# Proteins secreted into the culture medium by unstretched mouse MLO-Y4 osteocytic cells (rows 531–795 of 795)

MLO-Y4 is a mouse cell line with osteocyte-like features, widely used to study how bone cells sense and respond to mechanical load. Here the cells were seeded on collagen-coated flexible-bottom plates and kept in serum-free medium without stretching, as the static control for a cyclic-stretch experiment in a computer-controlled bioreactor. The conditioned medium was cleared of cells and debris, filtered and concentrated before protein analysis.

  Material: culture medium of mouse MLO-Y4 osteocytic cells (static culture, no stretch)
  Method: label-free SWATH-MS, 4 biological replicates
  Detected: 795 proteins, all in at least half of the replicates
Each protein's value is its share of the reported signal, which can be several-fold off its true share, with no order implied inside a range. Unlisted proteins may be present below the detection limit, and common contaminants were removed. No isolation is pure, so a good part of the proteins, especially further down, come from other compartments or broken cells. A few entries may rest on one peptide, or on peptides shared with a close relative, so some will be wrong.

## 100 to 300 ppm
Gene name	Protein
Aco2	Aconitate hydratase, mitochondrial
Actc1	Actin, alpha cardiac muscle 1
Adprh	ADP-ribosylhydrolase ARH1
Aga	N(4)-(beta-N-acetylglucosaminyl)-L-asparaginase
Alyref	THO complex subunit 4
Anp32b	Acidic leucine-rich nuclear phosphoprotein 32 family member B
Arf1	ADP-ribosylation factor 1
Arpc5	Actin-related protein 2/3 complex subunit 5
B4galt1	Beta-1,4-galactosyltransferase 1
Calm3	Calmodulin-3
Capza1	F-actin-capping protein subunit alpha-1
Cbx1	Chromobox protein homolog 1
Cdc37	Hsp90 co-chaperone Cdc37
Cdc42	Cell division control protein 42 homolog
Cdk1	Cyclin-dependent kinase 1
Cfl2	Cofilin-2
Copa	Coatomer subunit alpha
Copb1	Coatomer subunit beta
Coro1c	Coronin-1C
Cpn1	Carboxypeptidase N catalytic chain
Creg1	Protein CREG1
Cs	Citrate synthase, mitochondrial
Dars1	Aspartate--tRNA ligase, cytoplasmic
Dbi	Acyl-CoA-binding protein
Dctn2	Dynactin subunit 2
Dhx15	ATP-dependent RNA helicase DHX15
Dld	Dihydrolipoyl dehydrogenase, mitochondrial
Dnajc8	DnaJ homolog subfamily C member 8
Eci1	Enoyl-CoA delta isomerase 1, mitochondrial
Eef1d	Elongation factor 1-delta
Egfr	Epidermal growth factor receptor
Erp29	Endoplasmic reticulum resident protein 29
Ext2	Exostosin-2
Fh	Fumarate hydratase, mitochondrial
Fhl3	Four and a half LIM domains protein 3
Fnta	Protein farnesyltransferase/geranylgeranyltransferase type-1 subunit alpha
Gmfb	Glia maturation factor beta
Gpx3	Glutathione peroxidase 3
H3-5	Histone H3.3C
Hk1	Hexokinase-1
Hnrnpd	Heterogeneous nuclear ribonucleoprotein D0
Hsph1	Heat shock protein 105 kDa
Igfbp6	Insulin-like growth factor-binding protein 6
Igfbp7	Insulin-like growth factor-binding protein 7
Inhba	Inhibin beta A chain
Lap3	Cytosol aminopeptidase
Mcm7	DNA replication licensing factor MCM7
Mfge8	Lactadherin
Mtap	S-methyl-5'-thioadenosine phosphorylase
Mxra8	Matrix remodeling-associated protein 8
Ncam1	Neural cell adhesion molecule 1
Nid1	Nidogen-1
Nit2	Omega-amidase NIT2
Nsfl1c	NSFL1 cofactor p47
Nucb2	Nucleobindin-2
Nudc	Nuclear migration protein nudC
Nudt9	ADP-ribose pyrophosphatase, mitochondrial
Paics	Bifunctional phosphoribosylaminoimidazole carboxylase/phosphoribosylaminoimidazole succinocarboxamide synthetase
Pbdc1	Protein PBDC1
Pcbp2	Poly(rC)-binding protein 2
Plat	Tissue-type plasminogen activator
Ppp1ca	Serine/threonine-protein phosphatase PP1-alpha catalytic subunit
Prdx3	Thioredoxin-dependent peroxide reductase, mitochondrial
Psmc2	26S proteasome regulatory subunit 7
Psmc6	26S proteasome regulatory subunit 10B
Psmd1	26S proteasome non-ATPase regulatory subunit 1
Psmd9	26S proteasome non-ATPase regulatory subunit 9
Ptges3	Prostaglandin E synthase 3
Rab11a	Ras-related protein Rab-11A
Rhoc	Rho-related GTP-binding protein RhoC
Rps12	Small ribosomal subunit protein eS12
Ruvbl1	RuvB-like 1
Sae1	SUMO-activating enzyme subunit 1
Septin2	Septin-2
Septin7	Septin-7
Septin9	Septin-9
St13	Hsc70-interacting protein
Tgfbr3	Transforming growth factor beta receptor type 3
Tmpo	Lamina-associated polypeptide 2, isoforms alpha/zeta
Tnpo1	Transportin-1
Tuba1c	Tubulin alpha-1C chain
Txn2	Thioredoxin, mitochondrial
Uba2	SUMO-activating enzyme subunit 2
Vbp1	Prefoldin subunit 3
Vps29	Vacuolar protein sorting-associated protein 29

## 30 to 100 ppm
Gene	Description
Acat2	Acetyl-CoA acetyltransferase, cytosolic
Actl6a	Actin-like protein 6A
Actr1a	Alpha-centractin
Adh5	Alcohol dehydrogenase class-3
Agrn	Agrin
Ahsa1	Activator of 90 kDa heat shock protein ATPase homolog 1
Aimp1	Aminoacyl tRNA synthase complex-interacting multifunctional protein 1
Aldh7a1	Alpha-aminoadipic semialdehyde dehydrogenase
Anxa3	Annexin A3
Ap2a2	AP-2 complex subunit alpha-2
Apeh	Acylamino-acid-releasing enzyme
Bag3	BAG family molecular chaperone regulator 3
Bax	Apoptosis regulator BAX
Bmp1	Bone morphogenetic protein 1
Bpnt1	3'(2'),5'-bisphosphate nucleotidase 1
Cab39	Calcium-binding protein 39
Cand1	Cullin-associated NEDD8-dissociated protein 1
Caprin1	Caprin-1
Casp3	Caspase-3
Cast	Calpastatin
Clns1a	Methylosome subunit pICln
Cndp2	Cytosolic non-specific dipeptidase
Col4a1	Collagen alpha-1(IV) chain
Cope	Coatomer subunit epsilon
Copg1	Coatomer subunit gamma-1
Cops3	COP9 signalosome complex subunit 3
Cops5	COP9 signalosome complex subunit 5
Cops6	COP9 signalosome complex subunit 6
Cotl1	Coactosin-like protein
Crabp2	Cellular retinoic acid-binding protein 2
Crlf1	Cytokine receptor-like factor 1
Csad	Cysteine sulfinic acid decarboxylase
Ctrb1	Chymotrypsinogen B
Cul1	Cullin-1
Dbnl	Drebrin-like protein
Ddx39a	ATP-dependent RNA helicase DDX39A
Ddx6	Probable ATP-dependent RNA helicase DDX6
Dkk3	Dickkopf-related protein 3
Dnajc10	DnaJ homolog subfamily C member 10
Dtd2	D-aminoacyl-tRNA deacylase 2
Ehd1	EH domain-containing protein 1
Eif3g	Eukaryotic translation initiation factor 3 subunit G
Eif3i	Eukaryotic translation initiation factor 3 subunit I
Eif3j1	Eukaryotic translation initiation factor 3 subunit J-A
Eif4b	Eukaryotic translation initiation factor 4B
Eprs1	Bifunctional glutamate/proline--tRNA ligase
Ero1a	ERO1-like protein alpha
Fkbp9	Peptidyl-prolyl cis-trans isomerase FKBP9
Galnt2	Polypeptide N-acetylgalactosaminyltransferase 2
Gart	Trifunctional purine biosynthetic protein adenosine-3
Gbp2	Guanylate-binding protein 2
Glrx	Glutaredoxin-1
Gmps	GMP synthase [glutamine-hydrolyzing]
Gps1	COP9 signalosome complex subunit 1
Grb2	Growth factor receptor-bound protein 2
Hat1	Histone acetyltransferase type B catalytic subunit
Hgf	Hepatocyte growth factor
Hgfac	Hepatocyte growth factor activator serine protease
Hmbs	Porphobilinogen deaminase
Hspa9	Stress-70 protein, mitochondrial
Ide	Insulin-degrading enzyme
Ifi211	Interferon-activable protein 211
Igfbp4	Insulin-like growth factor-binding protein 4
Igfbp5	Insulin-like growth factor-binding protein 5
Impdh2	Inosine-5'-monophosphate dehydrogenase 2
Inpp1	Inositol polyphosphate 1-phosphatase
Isyna1	Inositol-3-phosphate synthase 1
Jpt2	Jupiter microtubule associated homolog 2
Khsrp	Far upstream element-binding protein 2
Krt19	Keratin, type I cytoskeletal 19
Lipa	Lysosomal acid lipase/cholesteryl ester hydrolase
Lsm2	U6 snRNA-associated Sm-like protein LSm2
Lxn	Latexin
Mcm5	DNA replication licensing factor MCM5
Mob1a	MOB kinase activator 1A
Mtpn	Myotrophin
Naca	Nascent polypeptide-associated complex subunit alpha, muscle-specific form
Nampt	Nicotinamide phosphoribosyltransferase
Nedd8	Ubiquitin-like protein NEDD8
Npepl1	Probable aminopeptidase NPEPL1
Npm1	Nucleophosmin
Nrp1	Neuropilin-1
Nudcd1	NudC domain-containing protein 1
Nudt2	Bis(5'-nucleosyl)-tetraphosphatase [asymmetrical]
Ostf1	Osteoclast-stimulating factor 1
P01786	Ig heavy chain V region MOPC 47A
P84751	Ig heavy chain Mem5
Pacsin2	Protein kinase C and casein kinase substrate in neurons protein 2
Pdcd6ip	Programmed cell death 6-interacting protein
Pdlim5	PDZ and LIM domain protein 5
Pfn2	Profilin-2
Pigr	Polymeric immunoglobulin receptor
Plbd2	Putative phospholipase B-like 2
Plod2	Procollagen-lysine,2-oxoglutarate 5-dioxygenase 2
Plpbp	Pyridoxal phosphate homeostasis protein
Ppp2r2a	Serine/threonine-protein phosphatase 2A 55 kDa regulatory subunit B alpha isoform
Ppp5c	Serine/threonine-protein phosphatase 5
Prkcsh	Glucosidase 2 subunit beta
Psmc1	26S proteasome regulatory subunit 4
Psmc5	26S proteasome regulatory subunit 8
Ptk7	Inactive tyrosine-protein kinase 7
Ptpa	Serine/threonine-protein phosphatase 2A activator
Ptprs	Receptor-type tyrosine-protein phosphatase S
Q91V76	Ester hydrolase C11orf54 homolog
Qars1	Glutamine--tRNA ligase
Rbm8a	RNA-binding protein 8A
Renbp	N-acylglucosamine 2-epimerase
Rnpep	Aminopeptidase B
Rpl11	Large ribosomal subunit protein uL5
Rpl23	Large ribosomal subunit protein uL14
Rps20	Small ribosomal subunit protein uS10
Rps27l	Small ribosomal subunit protein eS27-like
Rps7	Small ribosomal subunit protein eS7
RTRAF	RNA transcription, translation and transport factor protein
S100a10	Protein S100-A10
S100a11	Protein S100-A11
Scpep1	Retinoid-inducible serine carboxypeptidase
Sdcbp	Syntenin-1
Sec13	Protein SEC13 homolog
Sec23b	Protein transport protein Sec23B
Sephs1	Selenide, water dikinase 1
Serbp1	SERPINE1 mRNA-binding protein 1
Serpina3n	Serine protease inhibitor A3N
Skp1	S-phase kinase-associated protein 1
Snrpd2	Small nuclear ribonucleoprotein Sm D2
Snrpd3	Small nuclear ribonucleoprotein Sm D3
Snrpf	Small nuclear ribonucleoprotein F
Snrpg	Small nuclear ribonucleoprotein G
Snx1	Sorting nexin-1
Snx12	Sorting nexin-12
Sparcl1	SPARC-like protein 1
Sri	Sorcin
Sugt1	Protein SGT1 homolog
Tardbp	TAR DNA-binding protein 43
Tmod3	Tropomodulin-3
Tpm2	Tropomyosin beta chain
Tsnax	Translin-associated protein X
Txnl4a	Thioredoxin-like protein 4A
Ube2v1	Ubiquitin-conjugating enzyme E2 variant 1
Ube2v2	Ubiquitin-conjugating enzyme E2 variant 2
Ubqln1	Ubiquilin-1
Ufm1	Ubiquitin-fold modifier 1
Wars1	Tryptophan--tRNA ligase, cytoplasmic

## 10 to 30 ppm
Gene	Protein
Adrm1	Proteasomal ubiquitin receptor ADRM1
Atxn10	Ataxin-10
Casp6	Caspase-6
Chmp4b	Charged multivesicular body protein 4b
Cyb5a	Cytochrome b5
Dnph1	5-hydroxymethyl-dUMP N-hydrolase
Dynll2	Dynein light chain 2, cytoplasmic
Efhd2	EF-hand domain-containing protein D2
Eif4e	Eukaryotic translation initiation factor 4E
Enoph1	Enolase-phosphatase E1
Hhipl1	HHIP-like protein 1
Hypk	Huntingtin-interacting protein K
Ifi30	Gamma-interferon-inducible lysosomal thiol reductase
Igf2r	Cation-independent mannose-6-phosphate receptor
Lamp2	Lysosome-associated membrane glycoprotein 2
Ltbp1	Latent-transforming growth factor beta-binding protein 1
Mcm3	DNA replication licensing factor MCM3
Mcm4	DNA replication licensing factor MCM4
Mthfd1	C-1-tetrahydrofolate synthase, cytoplasmic
Nans	N-acetylneuraminate-9-phosphate synthase
Nisch	Nischarin
Numa1	Nuclear mitotic apparatus protein 1
Pea15	Astrocytic phosphoprotein PEA-15
Pgm3	Phosphoacetylglucosamine mutase
Polr2h	DNA-directed RNA polymerases I, II, and III subunit RPABC3
Ppp1r14b	Protein phosphatase 1 regulatory subunit 14B
Prkaca	cAMP-dependent protein kinase catalytic subunit alpha
Prl2c3	Prolactin-2C3
Prps1	Ribose-phosphate pyrophosphokinase 1
Sod2	Superoxide dismutase [Mn], mitochondrial
Tpp1	Tripeptidyl-peptidase 1
Ublcp1	Ubiquitin-like domain-containing CTD phosphatase 1

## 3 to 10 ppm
Gene	Protein
Atp6ap1	V-type proton ATPase subunit S1
Niban1	Protein Niban 1

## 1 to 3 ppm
Gene	Protein
Csrp1	Cysteine and glycine-rich protein 1
Mt1	Metallothionein-1
Mt2	Metallothionein-2